**Macaca mulatta LOC722294 Uncharacterized protein [A0A5F7Z9H8]**

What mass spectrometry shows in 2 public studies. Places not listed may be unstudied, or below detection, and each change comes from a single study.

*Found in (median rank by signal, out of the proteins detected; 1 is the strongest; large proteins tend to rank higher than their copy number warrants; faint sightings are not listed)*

seminal plasma | no. 740 of 1600 (1 study)

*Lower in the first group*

gestation day 110 vs day 85 — albumin-depleted amniotic fluid from pregnant rhesus macaques — 5x (n=7)
gestation day 135 vs day 85 — albumin-depleted amniotic fluid from pregnant rhesus macaques — 9x (n=7)
gestation day 135 vs day 110 — albumin-depleted amniotic fluid from pregnant rhesus macaques — 1.7x (n=7)